== Gallus gallus TSG101 Uncharacterized protein ==

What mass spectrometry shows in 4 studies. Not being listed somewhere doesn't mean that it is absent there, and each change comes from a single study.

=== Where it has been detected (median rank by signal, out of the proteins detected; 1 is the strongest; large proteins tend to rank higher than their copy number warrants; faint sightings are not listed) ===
* bursa of Fabricius (Gallus gallus with Reticuloendotheliosis virus) | no. 1700 of 5600 (1 study)
* midbrain | no. 1900 of 5800 (1 study)
* DT40 cells | no. 2400 of 6100 (1 study)
* chondrogenic micromass culture | no. 3000 of 5900 (1 study)